CUB_2 domain-containing protein (C34H4.2), Caenorhabditis elegans

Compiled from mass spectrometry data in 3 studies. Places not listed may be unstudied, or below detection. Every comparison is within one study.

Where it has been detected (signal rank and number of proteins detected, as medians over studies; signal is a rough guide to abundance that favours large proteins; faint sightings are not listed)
• intestine: #1000 of 1800 (1 study)
• young adult: #2700 of 5400 (1 study)
• whole animal: #4200 of 6000 (1 study)

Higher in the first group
• glo-1(zu391) mutant vs wild type, in intestine dissected from single adult Caenorhabditis elegans: 3.3x (n=6)

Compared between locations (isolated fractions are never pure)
• gonad vs intestine, tissue pooled from five worms, in Caenorhabditis elegans: quantified only in intestine, 5 worms (n=4)
• gonad vs intestine, in Caenorhabditis elegans: quantified only in intestine (n=3)